# PPP2R1B (Protein phosphatase 2 (Formerly 2A), regulatory subunit A (PR 65), beta isoform-like), Bos taurus

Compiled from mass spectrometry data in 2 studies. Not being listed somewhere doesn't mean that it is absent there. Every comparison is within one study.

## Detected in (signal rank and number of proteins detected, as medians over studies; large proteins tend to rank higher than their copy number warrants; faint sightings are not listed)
• granulosa cells	#2000 of 4100 (1 study)
• MDBK cells (Bos taurus with Caprine alphaherpesvirus 1)	#1800 of 3100 (1 study)
• MDBK cells	#1900 of 3100 (1 study)